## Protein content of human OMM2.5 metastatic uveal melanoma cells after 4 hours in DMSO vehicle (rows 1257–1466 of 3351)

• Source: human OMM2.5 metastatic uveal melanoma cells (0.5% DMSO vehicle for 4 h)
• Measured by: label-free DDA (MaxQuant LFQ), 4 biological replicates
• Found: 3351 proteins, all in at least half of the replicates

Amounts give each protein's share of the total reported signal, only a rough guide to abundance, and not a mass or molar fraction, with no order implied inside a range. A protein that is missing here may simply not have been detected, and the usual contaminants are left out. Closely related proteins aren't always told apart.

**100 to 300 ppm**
AARS2 (Alanine--tRNA ligase, mitochondrial) [Q5JTZ9]; ACAD9 (Complex I assembly factor ACAD9, mitochondrial) [Q9H845]; ACSL1 (Long-chain-fatty-acid--CoA ligase 1) [P33121]; ACSL4 (Long-chain-fatty-acid--CoA ligase 4) [O60488]; ACY1 (Aminoacylase-1) [Q03154]; ADNP (Activity-dependent neuroprotector homeobox protein) [Q9H2P0]; AKAP12 (A-kinase anchor protein 12) [Q02952]; ANXA7 (Annexin A7) [P20073]; AP1M1 (AP-1 complex subunit mu-1) [Q9BXS5]; ARPC5 (Actin-related protein 2/3 complex subunit 5) [O15511]; ATP6V1F (V-type proton ATPase subunit F) [Q16864]; BCAS2 (Pre-mRNA-splicing factor SPF27) [O75934]; CAPN1 (Calpain-1 catalytic subunit) [P07384]; CARS1 (Cysteine--tRNA ligase, cytoplasmic) [P49589]; CAST (Calpastatin) [P20810]; CAT (Catalase) [P04040]; CBX1 (Chromobox protein homolog 1) [P83916]; CETN2 (Centrin-2) [P41208]; CHMP2A (Charged multivesicular body protein 2a) [O43633]; CKS1B (Cyclin-dependent kinases regulatory subunit 1) [P61024]; CLPP (ATP-dependent Clp protease proteolytic subunit, mitochondrial) [Q16740]; CLUH (Clustered mitochondria protein homolog) [A0A494C0R8].
CNBP (CCHC-type zinc finger nucleic acid binding protein) [P62633]; CNP (2',3'-cyclic-nucleotide 3'-phosphodiesterase) [P09543]; COPE (Coatomer subunit epsilon) [O14579]; CPPED1 (Serine/threonine-protein phosphatase CPPED1) [Q9BRF8]; CSNK2B (Casein kinase II subunit beta) [P67870]; CSTF2 (Cleavage stimulation factor subunit 2) [P33240]; CTPS1 (CTP synthase 1) [P17812]; CYB5B (Cytochrome b5 type B) [O43169]; DBN1 (Drebrin) [Q16643]; DBNL (Drebrin-like protein) [Q9UJU6]; DCTN4 (Dynactin subunit 4) [Q9UJW0]; DDX24 (ATP-dependent RNA helicase DDX24) [Q9GZR7]; DIMT1 (Dimethyladenosine transferase) [Q9UNQ2]; DNM1L (Dynamin-1-like protein) [O00429]; DPYSL3 (Dihydropyrimidinase-related protein 3) [Q14195]; DTYMK (Thymidylate kinase) [P23919]; DYNLL2 (Dynein light chain 2, cytoplasmic) [Q96FJ2]; DYNLT1 (Dynein light chain Tctex-type 1) [P63172]; ECH1 (Delta(3,5)-Delta(2,4)-dienoyl-CoA isomerase, mitochondrial) [Q13011]; ECI1 (Enoyl-CoA delta isomerase 1, mitochondrial) [P42126]; ECM1 (Extracellular matrix protein 1) [Q16610]; EHD1 (EH domain-containing protein 1) [Q9H4M9].
ERGIC1 (Endoplasmic reticulum-Golgi intermediate compartment protein 1) [Q969X5]; FAM136A (Protein FAM136A) [Q96C01]; FBLL1 (RNA 2'-O-methyltransferase FBLL1) [A6NHQ2]; FKBP9 (Peptidyl-prolyl cis-trans isomerase FKBP9) [O95302]; FMN1 (Formin-1) [Q68DA7]; GCSH (Glycine cleavage system H protein, mitochondrial) [P23434]; GMPPB (Mannose-1-phosphate guanylyltransferase catalytic subunit beta) [Q9Y5P6]; GPHN (Gephyrin) [Q9NQX3]; GSTK1 (Glutathione S-transferase kappa 1) [Q9Y2Q3]; GTF2F2 (General transcription factor IIF subunit 2) [P13984]; HCFC1 (Host cell factor 1) [A6NEM2]; HEXIM1 (Protein HEXIM1) [O94992]; HK2 (Hexokinase-2) [P52789]; HPCAL1/HPCA/NCALD (Hippocalcin-like protein 1) [P37235]; HPDL (4-hydroxyphenylpyruvate dioxygenase-like protein) [Q96IR7]; HSPA4L (Heat shock 70 kDa protein 4L) [O95757]; HYPK (Huntingtin-interacting protein K) [Q9NX55]; IKBIP (Inhibitor of nuclear factor kappa-B kinase-interacting protein) [Q70UQ0]; ILVBL (2-hydroxyacyl-CoA lyase 2) [A1L0T0]; IMPA1 (Inositol monophosphatase 1) [P29218]; ITPA (Inosine triphosphate pyrophosphatase) [Q9BY32]; KLC1 (Kinesin light chain 1) [Q07866].
LMCD1 (LIM and cysteine-rich domains protein 1) [Q9NZU5]; LPP (Lipoma-preferred partner) [Q93052]; MAK16 (Protein MAK16 homolog) [Q9BXY0]; MAT2B (Methionine adenosyltransferase 2 subunit beta) [Q9NZL9]; MOB1B/MOB1A (MOB kinase activator 1B) [Q7L9L4]; MOGS (Mannosyl-oligosaccharide glucosidase) [Q13724]; MORF4L2 (Mortality factor 4-like protein 2) [Q15014]; MRPL57 (Large ribosomal subunit protein mL63) [Q9BQC6]; MRPS6 (Small ribosomal subunit protein bS6m) [P82932]; MSI2 (RNA-binding protein Musashi homolog 2) [Q96DH6]; MYDGF (Myeloid-derived growth factor) [Q969H8]; MYH14 (Myosin-14) [Q7Z406]; MYLK (Myosin light chain kinase, smooth muscle) [Q15746]; MYO1B (Unconventional myosin-Ib) [O43795]; NAA15 (N-alpha-acetyltransferase 15, NatA auxiliary subunit) [Q9BXJ9]; NAA50 (N-alpha-acetyltransferase 50) [Q9GZZ1]; NCBP1 (Nuclear cap-binding protein subunit 1) [Q09161]; NDUFA9 (NADH dehydrogenase [ubiquinone] 1 alpha subcomplex subunit 9, mitochondrial) [Q16795]; NDUFAF2 (NADH dehydrogenase [ubiquinone] 1 alpha subcomplex assembly factor 2) [Q8N183]; NDUFS6 (NADH dehydrogenase [ubiquinone] iron-sulfur protein 6, mitochondrial) [O75380]; NDUFS7 (NADH dehydrogenase [ubiquinone] iron-sulfur protein 7, mitochondrial) [O75251]; NFS1 (Cysteine desulfurase) [Q9Y697].
NIBAN2 (Protein Niban 2) [Q96TA1]; NIPSNAP1 (Protein NipSnap homolog 1) [Q9BPW8]; NOMO1/NOMO3/NOMO2 (BOS complex subunit NOMO1) [Q15155]; NPLOC4 (Nuclear protein localization protein 4 homolog) [Q8TAT6]; NRBP1 (Nuclear receptor-binding protein) [Q9UHY1]; NUDT5 (ADP-sugar pyrophosphatase) [Q9UKK9]; NUFIP2 (FMR1-interacting protein NUFIP2) [Q7Z417]; NUP153 (Nuclear pore complex protein Nup153) [P49790]; NUP62 (Nuclear pore glycoprotein p62) [P37198]; NUP93 (Nuclear pore complex protein Nup93) [Q8N1F7]; NXF1 (Nuclear RNA export factor 1) [Q9UBU9]; OCIAD1 (OCIA domain-containing protein 1) [Q9NX40]; OSBPL8 (Oxysterol-binding protein-related protein 8) [Q9BZF1]; PAIP1 (Polyadenylate-binding protein-interacting protein 1) [Q9H074]; PAK2 (Serine/threonine-protein kinase PAK 2) [Q13177]; PCM1 (Pericentriolar material 1 protein) [Q15154]; PFN2 (Profilin) [C9J0J7]; PLEC (Plectin) [Q15149]; PMM2 (Phosphomannomutase 2) [O15305]; PON2 (Serum paraoxonase/arylesterase 2) [Q15165]; POR (NADPH--cytochrome P450 reductase) [P16435]; PPP5C (Serine/threonine-protein phosphatase 5) [P53041].
PRMT1 (Protein arginine N-methyltransferase 1) [Q99873]; PRXL2A (Peroxiredoxin-like 2A) [Q9BRX8]; PSMD9 (26S proteasome non-ATPase regulatory subunit 9) [O00233]; RAB35 (Ras-related protein Rab-35) [Q15286]; RAP2B/RAP2A (Ras-related protein Rap-2b) [P61225]; RBM25 (RNA-binding protein 25) [P49756]; RBM4 (RNA-binding protein 4) [Q9BWF3]; RHEB (GTP-binding protein Rheb) [Q15382]; RO60 (RNA-binding protein RO60) [P10155]; RPRD1B (Regulation of nuclear pre-mRNA domain-containing protein 1B) [Q9NQG5]; RPS6KA3 (Ribosomal protein S6 kinase alpha-3) [P51812]; RRM1 (Ribonucleoside-diphosphate reductase large subunit) [P23921]; RRP1 (Ribosomal RNA processing protein 1 homolog A) [P56182]; RRP12 (RRP12-like protein) [Q5JTH9]; SAR1A (Small COPII coat GTPase SAR1A) [Q9NR31]; SCPEP1 (Retinoid-inducible serine carboxypeptidase) [Q9HB40]; SDHA (Succinate dehydrogenase [ubiquinone] flavoprotein subunit, mitochondrial) [P31040]; SELENBP1 (Methanethiol oxidase) [Q13228]; SEPTIN8 (Septin-8) [Q92599]; SKIC2 (Superkiller complex protein 2) [Q15477]; SMARCA4 (SWI/SNF-related matrix-associated actin-dependent regulator of chromatin subfamily A member 4) [P51532]; SMARCA5 (SWI/SNF-related matrix-associated actin-dependent regulator of chromatin subfamily A member 5) [O60264].
SMARCB1 (SWI/SNF-related matrix-associated actin-dependent regulator of chromatin subfamily B member 1) [Q12824]; SMARCE1 (SWI/SNF-related matrix-associated actin-dependent regulator of chromatin subfamily E member 1) [Q969G3]; SNX2 (Sorting nexin-2) [O60749]; SNX5 (Sorting nexin-5) [Q9Y5X3]; SNX6 (Sorting nexin-6) [Q9UNH7]; SPART (Spartin) [Q8N0X7]; SRSF11 (Serine/arginine-rich splicing factor 11) [Q05519]; SRSF5 (Serine/arginine-rich splicing factor 5) [Q13243]; STAT1 (Signal transducer and activator of transcription 1-alpha/beta) [P42224]; STK24 (Serine/threonine-protein kinase 24) [Q9Y6E0]; TAB1 (TGF-beta-activated kinase 1 and MAP3K7-binding protein 1) [Q15750]; TCOF1 (Treacle protein) [Q13428]; TEX264 (Testis-expressed protein 264) [Q9Y6I9]; TIMM8B (Mitochondrial import inner membrane translocase subunit Tim8 B) [Q9Y5J9]; TMA7/TMA7B (Translation machinery-associated protein 7) [Q9Y2S6]; TOLLIP (Toll-interacting protein) [Q9H0E2]; TOM1 (Target of Myb1 membrane trafficking protein) [O60784]; TOMM34 (Mitochondrial import receptor subunit TOM34) [Q15785]; TOP1 (DNA topoisomerase 1) [P11387]; TRAPPC3 (Trafficking protein particle complex subunit 3) [O43617]; TRIP6 (Thyroid receptor-interacting protein 6) [Q15654]; TSFM (Elongation factor Ts, mitochondrial) [P43897].
TXNL1 (Thioredoxin-like protein 1) [O43396]; UBE2C (Ubiquitin-conjugating enzyme E2 C) [O00762]; UBE2H (Ubiquitin-conjugating enzyme E2 H) [P62256]; UBL4A (Ubiquitin-like protein 4A) [P11441]; UBL5 (Ubiquitin-like protein 5) [Q9BZL1]; UBR7 (Putative E3 ubiquitin-protein ligase UBR7) [Q8N806]; UCHL5 (Ubiquitin carboxyl-terminal hydrolase isozyme L5) [Q9Y5K5]; UQCR10 (Cytochrome b-c1 complex subunit 9) [Q9UDW1]; USO1 (General vesicular transport factor p115) [O60763]; USP7 (Ubiquitin carboxyl-terminal hydrolase 7) [Q93009]; VPS25 (Vacuolar protein-sorting-associated protein 25) [Q9BRG1]; VPS52 (Vacuolar protein sorting-associated protein 52 homolog) [Q8N1B4]; WDR43 (WD repeat-containing protein 43) [Q15061]; XPOT (Exportin-T) [O43592]; YTHDF2 (YTH domain-containing family protein 2) [Q9Y5A9].

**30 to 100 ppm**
AP2M1 (AP-2 complex subunit mu) [Q96CW1]; BLM (RecQ-like DNA helicase BLM) [P54132]; COMMD9 (COMM domain-containing protein 9) [Q9P000]; COPZ1 (Coatomer subunit zeta-1) [P61923]; DAP3 (Small ribosomal subunit protein mS29) [P51398]; DCPS (m7GpppX diphosphatase) [Q96C86]; DDB2 (DNA damage-binding protein 2) [Q92466]; FAM3C (Protein FAM3C) [Q92520]; HINT2 (Adenosine 5'-monophosphoramidase HINT2) [Q9BX68]; HMOX2 (Heme oxygenase 2) [P30519].
HS1BP3 (HCLS1-binding protein 3) [Q53T59]; IGF2R (Cation-independent mannose-6-phosphate receptor) [P11717]; INA (Alpha-internexin) [Q16352]; JPT2 (Jupiter microtubule associated homolog 2) [Q9H910]; MRPL3 (Large ribosomal subunit protein uL3m) [P09001]; MRPS22 (Small ribosomal subunit protein mS22) [P82650]; MYL9 (Myosin regulatory light polypeptide 9) [P24844]; NIFK (MKI67 FHA domain-interacting nucleolar phosphoprotein) [Q9BYG3]; NUP210 (Nuclear pore membrane glycoprotein 210) [Q8TEM1]; NUP98 (Nuclear pore complex protein Nup98-Nup96) [P52948].
PC (Pyruvate carboxylase, mitochondrial) [P11498]; PDXDC1 (Pyridoxal-dependent decarboxylase domain-containing protein 1) [Q6P996]; PLIN3 (Perilipin-3) [O60664]; PMPCA (Mitochondrial-processing peptidase subunit alpha) [Q10713]; PRKAR2A (cAMP-dependent protein kinase type II-alpha regulatory subunit) [P13861]; PRP4K (Serine/threonine-protein kinase PRP4 homolog) [Q13523]; QKI (KH domain-containing RNA-binding protein QKI) [Q96PU8]; RAB21 (Ras-related protein Rab-21) [Q9UL25]; RANBP2 (E3 SUMO-protein ligase RanBP2) [P49792]; RFC4 (Replication factor C subunit 4) [P35249].
RNPEP (Aminopeptidase B) [Q9H4A4]; RRS1 (Ribosome biogenesis regulatory protein homolog) [Q15050]; SEC22B (Vesicle-trafficking protein SEC22b) [O75396]; SON (Protein SON) [P18583]; SRRM2 (Serine/arginine repetitive matrix protein 2) [Q9UQ35]; STT3B (Dolichyl-diphosphooligosaccharide--protein glycosyltransferase subunit STT3B) [Q8TCJ2]; TFCP2 (Alpha-globin transcription factor CP2) [Q12800]; TXNDC9 (Thioredoxin domain-containing protein 9) [O14530]; UQCRH/UQCRHL (Cytochrome b-c1 complex subunit 6, mitochondrial) [P07919]; WDR12 (Ribosome biogenesis protein WDR12) [Q9GZL7].
ZRANB2 (Zinc finger Ran-binding domain-containing protein 2) [O95218].